# Arabidopsis thaliana MTG13.11, Low-density receptor-like protein

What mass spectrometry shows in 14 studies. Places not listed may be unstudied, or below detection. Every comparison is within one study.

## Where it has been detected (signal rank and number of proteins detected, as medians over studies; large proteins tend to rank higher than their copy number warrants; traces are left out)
  seed | no. 1100 of 7800 (1 study)
  leaf | no. 840 of 1700 (5 studies, 730 to 1200)
  seedling | no. 1600 of 3400 (4 studies, 640 to 2000)
  mature pollen | no. 2300 of 3700 (1 study)
  whole plant | no. 5100 of 10000 (1 study)

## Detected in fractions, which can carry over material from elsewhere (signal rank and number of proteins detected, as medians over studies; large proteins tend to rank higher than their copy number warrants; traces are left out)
  seed, monosomes | no. 410 of 6300 (1 study)
  leaf, thylakoid membranes | no. 400 of 2000 (1 study)
  seed, polysomes | no. 1200 of 5300 (1 study)

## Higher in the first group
  rosette leaves of hydroponically grown Arabidopsis thaliana Col-0 plants; simultaneous copper and iron deficiency vs control: 1.6x (n=4)

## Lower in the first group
  rof1 rof2 double mutant Arabidopsis thaliana seedlings vs wild-type Arabidopsis thaliana seedlings; rof1 rof2 double mutant vs wild type, both at 22 °C: 1.9x (n=3)
  6-day-old Arabidopsis thaliana Col-0 seedlings; lincomycin vs untreated, in Col-0: 3.7x (n=3)
  6-day-old Arabidopsis thaliana gun1-102 mutant seedlings; lincomycin vs untreated, in gun1-102 mutant: 4.1x (n=3)